**Probable ATP-dependent RNA helicase DDX23 (DDX23) in Homo sapiens (entries 1 to 229 of 918)**

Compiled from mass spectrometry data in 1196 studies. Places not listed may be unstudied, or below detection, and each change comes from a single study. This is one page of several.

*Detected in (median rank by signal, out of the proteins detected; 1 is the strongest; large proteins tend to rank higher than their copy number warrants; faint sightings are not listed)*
• embryoid bodies: rank 230 of 7200 (1 study)
• KM12L4a cells: rank 210 of 5600 (1 study)
• honeycomb cyst airway: rank 170 of 3500 (1 study)
• CHME3 cells: rank 210 of 3800 (1 study)
• MEL202 R625G-DEG cells: rank 340 of 7900 (1 study)
• NALM-6 cells: rank 350 of 8100 (1 study)
• small airway: rank 220 of 2600 (1 study)
• cancer cell lines: rank 350 of 6900 (2 studies, 260 to 440)
• OCI-Ly1 cells: rank 380 of 7900 (1 study)
• iPSC-derived neuronal cells: rank 410 of 7600 (1 study)
• T2 cells: rank 320 of 4700 (1 study)
• cervical squamous cell carcinoma cells: rank 380 of 6300 (1 study)
• KBM-7 cells: rank 440 of 7500 (1 study)
• TEX cells: rank 410 of 6800 (1 study)
• 1BR3-hTERT cells: rank 440 of 7400 (1 study)
• K029A cells: rank 420 of 6600 (1 study)
• A549-hACE2 cells (Homo sapiens with Severe acute respiratory syndrome coronavirus 2): rank 420 of 6700 (1 study)
• A549 cells (Homo sapiens with Simian adenovirus Y25 with Severe acute respiratory syndrome coronavirus 2): rank 420 of 6400 (1 study)
• A549-hACE2 cells: rank 440 of 6700 (1 study)
• iPSC-derived neural cells: rank 500 of 8300 (1 study)
• RD cells (Homo sapiens with Enterovirus A71): rank 290 of 2600 (1 study)
• MCF7 and T47D cells: rank 490 of 7400 (1 study)
• N/TERT-1 keratinocytes: rank 470 of 6900 (1 study)
• LM2 cells: rank 500 of 7400 (1 study)
• NCI-H1568 cells: rank 500 of 7200 (1 study)
• MOLT-4 cells: rank 440 of 5600 (2 studies, 290 to 600)
• CHP-212 cells: rank 260 of 1900 (1 study)
• HLE-B3 cells: rank 400 of 4600 (1 study)
• testis: rank 450 of 5700 (1 study)
• KYSE-270 cells: rank 550 of 8300 (1 study)
• epithelium overlying fibroblastic foci: rank 300 of 2500 (1 study)
• Hep3B2.1-7 cells: rank 490 of 6600 (1 study)
• mammary xenograft tumor (Homo sapiens with Mus musculus): rank 550 of 8100 (1 study)
• acute myeloid leukemia cells: rank 410 of 4300 (1 study)
• MDA-MB-231-LM2 cells: rank 470 of 5600 (1 study)
• KM12 cells: rank 470 of 5500 (2 studies, 460 to 480)
• D283 Med cells: rank 640 of 9600 (1 study)
• Flp-In T-REx 293 cells: rank 610 of 8300 (1 study)
• ovarian clear cell carcinoma cells: rank 530 of 6100 (1 study)
• RC-K8 cells: rank 610 of 7800 (1 study)
• urothelial cells (Homo sapiens with BK polyomavirus): rank 600 of 7500 (1 study)
• Huh7 cells (Homo sapiens with MERS coronavirus): rank 580 of 6900 (1 study)
• fibroblasts (Homo sapiens with Human betaherpesvirus 5): rank 580 of 6900 (1 study)
• medulloblastoma tumor: rank 640 of 8300 (1 study)
• GSC456 glioblastoma stem cells: rank 580 of 7000 (1 study)
• Merkel cell carcinoma xenograft tumor (Homo sapiens with Mus musculus): rank 720 of 11000 (1 study)
• NCI-H929 cells: rank 650 of 8500 (1 study)
• proximal tubular epithelial cells: rank 560 of 6400 (1 study)
• urothelial cells: rank 620 of 7500 (1 study)
• stem cell-derived cerebral organoids: rank 550 of 5600 (1 study)
• embryonic stem cells: rank 620 of 7100 (6 studies, 430 to 1900)
• SNU-C5 cells (Homo sapiens with Escherichia coli): rank 730 of 9100 (1 study)
• fibroblasts (Homo sapiens with Murine respirovirus): rank 660 of 7300 (1 study)
• renal proximal tubular epithelial cells: rank 680 of 7500 (1 study)
• OV231 cells: rank 660 of 7200 (1 study)
• OMM2.3 cells: rank 450 of 3300 (1 study)
• renal proximal tubular epithelial cells (Homo sapiens with BK polyomavirus): rank 690 of 7500 (1 study)
• SNU-C5 cells: rank 710 of 8000 (1 study)
• Flp-In 293 cells: rank 700 of 7700 (1 study)
• LS180 cells: rank 840 of 11000 (1 study)
• 1321N1 cells: rank 850 of 11000 (1 study)
• JJN-3 cells: rank 750 of 8400 (1 study)
• iPSC-derived cardioids: rank 570 of 4600 (1 study)
• BT-549 cells: rank 660 of 5900 (4 studies, 640 to 920)
• EA.hy926 cells: rank 770 of 7900 (2 studies, 460 to 1100)
• lymphoma cell lines: rank 830 of 9100 (1 study)
• T-ALL cells: rank 600 of 4800 (2 studies, 570 to 630)
• KMS-34 cells: rank 600 of 4700 (1 study)
• A549 cells (Homo sapiens with Human adenovirus C serotype 5): rank 660 of 5600 (1 study)
• DU145 cells: rank 700 of 6200 (2 studies, 360 to 1000)
• CD4+CCR6+ T cells: rank 640 of 5000 (1 study)
• CD34+ hematopoietic stem/progenitor cells: rank 760 of 7000 (1 study)
• VCaP cells: rank 720 of 6300 (2 studies, 710 to 730)
• cultured cancer cells: rank 850 of 8300 (1 study)
• medulloblastoma: rank 820 of 7700 (2 studies, 620 to 1000)
• LNCaP AI cells: rank 770 of 6700 (1 study)
• TIG-3 cells: rank 770 of 6700 (1 study)
• RH36 cells: rank 610 of 4300 (1 study)
• U1 cells (Homo sapiens with Human immunodeficiency virus 1): rank 760 of 6400 (1 study)
• ventricular zone: rank 480 of 2600 (1 study)
• dermal microvascular endothelial cells: rank 790 of 6700 (2 studies, 650 to 930)
• peripheral blood AML blasts: rank 720 of 5500 (1 study)
• NB1 cells: rank 880 of 8300 (2 studies, 300 to 1500)
• SaOS-2 cells: rank 710 of 5400 (2 studies, 480 to 940)
• pancreatic neuroendocrine neoplasm: rank 810 of 7000 (1 study)
• HFFF-TERT fibroblasts (Homo sapiens with Human betaherpesvirus 5): rank 810 of 7000 (2 studies, 650 to 980)
• infected red blood cells (Plasmodium falciparum with Homo sapiens): rank 420 of 1900 (1 study)
• 293T cells (Homo sapiens with Severe acute respiratory syndrome coronavirus 2): rank 850 of 7600 (1 study)
• Huh7 cells (Homo sapiens with Severe acute respiratory syndrome coronavirus 2): rank 760 of 5900 (2 studies, 650 to 870)
• neural stem cells: rank 910 of 8400 (2 studies, 900 to 920)
• Hs 578T cells: rank 750 of 5600 (2 studies, 570 to 930)
• T-REx-293 cells: rank 850 of 7100 (2 studies, 780 to 920)
• patient-derived glioblastoma cells: rank 650 of 4100 (1 study)
• peripheral blood mononuclear cells: rank 780 of 5900 (5 studies, 520 to 2200)
• GAMG cells: rank 850 of 7000 (2 studies, 830 to 870)
• urothelial tumoroids: rank 630 of 3800 (1 study)
• AML blasts: rank 780 of 5800 (2 studies, 560 to 990)
• RPMI-8226 cells: rank 810 of 6200 (2 studies, 490 to 1100)
• HBLAK cells: rank 500 of 2400 (1 study)
• HFFF-TERT fibroblasts: rank 850 of 6900 (2 studies, 710 to 990)
• neuroblastoma cells: rank 640 of 3800 (1 study)
• OPM-2 cells: rank 940 of 8100 (1 study)
• oral squamous cell carcinoma: rank 700 of 4600 (1 study)
• Huh7 cells (Homo sapiens with SARS coronavirus): rank 840 of 6500 (1 study)
• cortical plate: rank 530 of 2600 (1 study)
• PNT1A cells: rank 770 of 5300 (1 study)
• HFFF-TERT fibroblasts (Homo sapiens with Vaccinia virus): rank 890 of 6900 (2 studies, 750 to 1000)
• JeKo-1 cells: rank 800 of 5500 (1 study)
• iPSC-derived cardiac cells: rank 890 of 6800 (1 study)
• BT-474 cells: rank 830 of 5800 (4 studies, 330 to 1500)
• PEO1 cells: rank 860 of 6300 (1 study)
• astrocytes (Homo sapiens with Human immunodeficiency virus 1 with Severe acute respiratory syndrome coronavirus 2): rank 810 of 5600 (1 study)
• OVCAR-3 cells: rank 1000 of 8700 (2 studies, 790 to 1200)
• Ewing sarcoma xenograft tumors (Homo sapiens with Mus musculus): rank 820 of 5600 (1 study)
• CD8+ CAR-T cells: rank 880 of 6400 (1 study)
• gastric cancer cell lines: rank 950 of 7500 (1 study)
• Kasumi-1 cells: rank 740 of 4500 (3 studies, 460 to 1000)
• SU.86.86 cells: rank 990 of 7900 (1 study)
• PeTa cells: rank 670 of 3700 (1 study)
• iPSC-derived dopaminergic neurons: rank 1000 of 8800 (1 study)
• B-ALL cells: rank 480 of 1800 (1 study)
• brain endothelial cells: rank 1000 of 8500 (1 study)
• LP-1 cells: rank 1000 of 8100 (1 study)
• SW1990 cells: rank 940 of 7000 (1 study)
• tumor: rank 890 of 6200 (1 study)
• Caco-2 cells (Homo sapiens with Severe acute respiratory syndrome coronavirus 2): rank 800 of 5100 (4 studies, 550 to 1000)
• HaCaT cells (Homo sapiens with Human alphaherpesvirus 1): rank 860 of 5800 (1 study)
• fibroblasts (Homo sapiens with human cytomegalovirus): rank 920 of 6600 (1 study)
• SK-BR-3 cells: rank 860 of 5700 (2 studies, 420 to 1300)
• MAST109 cells: rank 1100 of 8700 (1 study)
• SK-N-BE(2) cells (Homo sapiens with Human alphaherpesvirus 3): rank 850 of 5600 (1 study)
• lung endothelial cells: rank 1100 of 8500 (1 study)
• HL-60 cells: rank 860 of 5500 (4 studies, 390 to 1300)
• A673 cells: rank 880 of 5900 (2 studies, 220 to 1600)
• TT cells: rank 1000 of 8100 (1 study)
• peripheral blood leukocytes: rank 730 of 4100 (1 study)
• HAP1 cells: rank 970 of 7000 (12 studies, middle half 540 to 1300)
• neurons: rank 880 of 5800 (1 study)
• kidney endothelial cells: rank 1100 of 8500 (1 study)
• SF188 cells: rank 610 of 2800 (1 study)
• UM-UC-3 cells: rank 750 of 4100 (2 studies, 660 to 840)
• MKL-1 cells (Homo sapiens with Merkel cell polyomavirus): rank 730 of 3900 (1 study)
• HSMM-C3 cells: rank 750 of 4100 (1 study)
• CHLA-266 cells: rank 610 of 2700 (1 study)
• frontal lobe: rank 640 of 3000 (1 study)
• SK-MEL-28 cells: rank 980 of 7000 (2 studies, 960 to 1000)
• SK-N-SH cells (Homo sapiens with Severe acute respiratory syndrome coronavirus 2): rank 800 of 4600 (1 study)
• ML-2 cells: rank 900 of 5800 (1 study)
• lung adenocarcinoma cells: rank 1000 of 7100 (2 studies, 260 to 1700)
• SW480 cells: rank 970 of 6700 (8 studies, middle half 640 to 1300)
• SNU-423 cells: rank 970 of 6600 (1 study)
• HT-29 cells: rank 1000 of 7100 (6 studies, 310 to 1700)
• naive T cells: rank 880 of 5400 (1 study)
• AC16 cells (Homo sapiens with Severe acute respiratory syndrome coronavirus 2): rank 790 of 4400 (1 study)
• neural progenitor cells: rank 970 of 6500 (4 studies, 740 to 1200)
• double-positive cells: rank 910 of 5800 (1 study)
• mesangial cells: rank 990 of 6800 (1 study)
• pleura: rank 900 of 5500 (1 study)
• SET-2 cells: rank 930 of 5900 (1 study)
• RKO cells: rank 880 of 5200 (9 studies, middle half 720 to 1100)
• breast cell lines: rank 590 of 2300 (1 study)
• SW1463 cells: rank 1100 of 8600 (1 study)
• KCNR cells: rank 1100 of 8700 (1 study)
• iPSC-derived midbrain progenitor cells: rank 990 of 6700 (1 study)
• B cells: rank 850 of 4900 (2 studies, 290 to 1400)
• WaGa cells (Homo sapiens with Merkel cell polyomavirus): rank 780 of 4200 (1 study)
• H1299 cells: rank 1000 of 7300 (3 studies, 950 to 3500)
• MCF-7 cells: rank 830 of 4600 (31 studies, middle half 640 to 1100)
• SW620 cells: rank 980 of 6500 (5 studies, 560 to 1200)
• H441 cells: rank 1100 of 7600 (3 studies, 840 to 1500)
• cultured breast cell line: rank 1000 of 6900 (1 study)
• lentoid bodies: rank 1200 of 8700 (1 study)
• Burkitt lymphoma tumor: rank 870 of 4900 (1 study)
• RD cells: rank 1100 of 7700 (2 studies, 870 to 1300)
• pericytes: rank 1000 of 6500 (1 study)
• HUVEC-CS cells: rank 960 of 5900 (1 study)
• fibroblasts: rank 1000 of 6800 (5 studies, 670 to 1900)
• A549 cells (Homo sapiens with Influenza A virus): rank 1100 of 7100 (4 studies, 250 to 1200)
• cardiac endothelial cells: rank 1200 of 8400 (1 study)
• MRC-5 cells (Homo sapiens with Simian adenovirus Y25 with Severe acute respiratory syndrome coronavirus 2): rank 970 of 5900 (1 study)
• SH-SY5Y cells: rank 1100 of 7300 (14 studies, middle half 800 to 1300)
• SIG-M5 cells: rank 970 of 5800 (1 study)
• retinal pigment epithelium: rank 1100 of 7100 (1 study)
• SW480 and SW620 cells: rank 770 of 3700 (1 study)
• COR-L24 cells: rank 1200 of 8500 (1 study)
• astrocytes (Homo sapiens with Severe acute respiratory syndrome coronavirus 2): rank 950 of 5600 (1 study)
• MFM223 and MDA-MB-231 cells: rank 1100 of 6900 (1 study)
• memory T cells: rank 960 of 5500 (1 study)
• pancreatic cancer cells: rank 1000 of 6300 (3 studies, 330 to 1200)
• SUM159PT cells: rank 960 of 5600 (5 studies, 430 to 2000)
• iPSC-derived podocytes: rank 750 of 3400 (1 study)
• Mast97 cells: rank 1200 of 8700 (1 study)
• valve interstitial cells: rank 1100 of 7600 (1 study)
• NLF cells: rank 780 of 3600 (1 study)
• EOL-1 cells: rank 1000 of 5900 (1 study)
• PLB-985 cells: rank 1000 of 5900 (1 study)
• peripheral blood leukemia cells: rank 980 of 5600 (3 studies, 760 to 1000)
• melanoma: rank 1100 of 7300 (3 studies, 970 to 1900)
• skin tumor: rank 1100 of 6500 (1 study)
• CD4+ T cells: rank 940 of 5200 (4 studies, 580 to 1300)
• osteosarcoma cells: rank 1100 of 7100 (1 study)
• OCI-AML5 cells: rank 1000 of 5900 (1 study)
• PSN1 cells: rank 1200 of 8900 (1 study)
• A2780 cells: rank 1100 of 7300 (3 studies, 1100 to 1200)
• trophectoderm-like cells: rank 1200 of 8600 (1 study)
• Jurkat cells: rank 1000 of 5900 (18 studies, middle half 810 to 1300)
• MD55A3 cells: rank 1200 of 7700 (1 study)
• kidney tubular epithelial cells: rank 1300 of 9200 (1 study)
• A549 cells: rank 1100 of 6300 (28 studies, middle half 730 to 1600)
• H9 embryonic stem cells: rank 910 of 4600 (1 study)
• SeAx cells: rank 790 of 3500 (1 study)
• K562 cells: rank 1000 of 5900 (23 studies, middle half 860 to 1300)
• low-grade serous ovarian carcinoma cell lines: rank 1000 of 5500 (1 study)
• liver endothelial cells: rank 1200 of 8400 (1 study)
• telencephalic organoids: rank 1000 of 5900 (1 study)
• MDA-MB-468 cells: rank 1100 of 6200 (4 studies, 540 to 1600)
• blood outgrowth endothelial cells: rank 1200 of 8300 (1 study)
• NBL-S cells: rank 850 of 3900 (1 study)
• OCI-AML2 cells: rank 1000 of 5200 (2 studies, 810 to 1200)
• MIA PaCa-2 cells: rank 1000 of 5600 (10 studies, middle half 710 to 1100)
• Ewing sarcoma cells: rank 1200 of 7300 (1 study)
• Caco-2 cells: rank 1000 of 5200 (5 studies, 780 to 1700)
• NCI-H23 cells: rank 1000 of 5400 (2 studies, 830 to 1200)
• bladder cancer cell lines: rank 970 of 4900 (1 study)
• HEK293 cells: rank 1100 of 5700 (50 studies, middle half 720 to 1400)
• OE33 cells: rank 1000 of 5500 (1 study)
• C-28/I2 cells: rank 870 of 3800 (1 study)
• OECM-1 cells: rank 1200 of 6700 (1 study)
• AML cells: rank 1100 of 5800 (4 studies, 890 to 1300)